== Sus scrofa FAM114A2 – Family with sequence similarity 114 member A2 [I3L703] ==

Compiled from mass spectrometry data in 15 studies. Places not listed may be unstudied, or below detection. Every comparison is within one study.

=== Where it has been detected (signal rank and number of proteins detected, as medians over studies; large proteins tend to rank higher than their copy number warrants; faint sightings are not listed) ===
skeletal muscle; #690 of 3000 (1 study)
IPEC-J2 cells (Sus scrofa with Salmonella enterica); #950 of 2100 (1 study)
IPEC-J2 cells; #1100 of 2000 (1 study)
caudate nucleus; #1700 of 5100 (1 study)
pancreatic ductal organoids; #2200 of 8300 (1 study)
cerebral cortex; #1700 of 4600 (1 study)
pancreas; #2200 of 6500 (2 studies, 2000 to 2300)
left atrium; #2000 of 5200 (1 study)
jejunum; #2000 of 3500 (1 study)
left ventricle; #2400 of 5000 (1 study)
peripheral blood mononuclear cells; #1800 of 2800 (1 study)
right atrium; #2500 of 5200 (1 study)
granulosa cells; #2300 of 4300 (1 study)
right ventricle; #2600 of 5000 (1 study)
liver; #2800 of 5600 (1 study)
anterior pituitary cells; #3000 of 6400 (1 study)
heart left ventricle; #2300 of 3500 (1 study)
stomach pylorus; #2100 of 3000 (1 study)
lung; #3100 of 6100 (1 study)
longissimus dorsi muscle; #2800 of 5100 (1 study)

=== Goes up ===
longissimus dorsi muscle of large-body Lijiang pigs; 6 months vs 0 months old, large-body Lijiang pigs: 2.1x (n=3)
longissimus dorsi muscle of small-body Lijiang pigs; 6 months vs 0 months old, small-body Lijiang pigs: 1.8x (n=3)